sbcC (Exonuclease SbcC) in Pseudomonas putida

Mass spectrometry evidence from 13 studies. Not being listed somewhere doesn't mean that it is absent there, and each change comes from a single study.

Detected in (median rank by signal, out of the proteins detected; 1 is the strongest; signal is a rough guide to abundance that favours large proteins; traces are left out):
cultured cells [no. 1200 of 1900 (13 studies, middle half 1100 to 1400)]

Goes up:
isoprenol vs no isoprenol, in Pseudomonas putida KT2440 strain HGL0496 cultured in M9 glucose medium: 1.8× (n=3)
isoprenol vs no isoprenol, in Pseudomonas putida KT2440 strain HGL0500 cultured in M9 glucose medium: 1.9× (n=3)
isoprenol vs no isoprenol, in Pseudomonas putida KT2440 strain HGL0638 cultured in M9 glucose medium: 2.5× (n=3)
glucose with acetate vs glucose alone, in Pseudomonas putida KT2440 wild-type strain cultures: 2.8× (n=3)
CRISPRi PP_0368+PP_0812+PP_0813+PP_0815 vs control strain, in Pseudomonas putida KT2440 CRISPRi strains engineered for isoprenol production: 1.7× (n=3)
CRISPRi PP_0751+PP_0814+PP_4189 vs control strain, in Pseudomonas putida KT2440 CRISPRi strains engineered for isoprenol production: 1.8× (n=3)
CRISPRi PP_0812+PP_0813+PP_0814 vs control strain, in Pseudomonas putida KT2440 CRISPRi strains engineered for isoprenol production: 1.7× (n=3)
CRISPRi PP_0814+PP_0815+PP_1506 vs control strain, in Pseudomonas putida KT2440 CRISPRi strains engineered for isoprenol production: 1.6× (n=3)
gacA E197K and fabB L77P double mutant vs parental strain, both grown in 100 mM acetate, in genome-reduced Pseudomonas putida KT2440 SEM1.4 cells grown on acetate minimal medium: 1.9× (n=4)

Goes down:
24 h vs 8 h in deepwell plates, in Pseudomonas putida KT2440 engineered strain 2595: 1.6× (n=3)
48 h vs 8 h in tubes, in Pseudomonas putida KT2440 engineered strain 2595: 1.8× (n=3)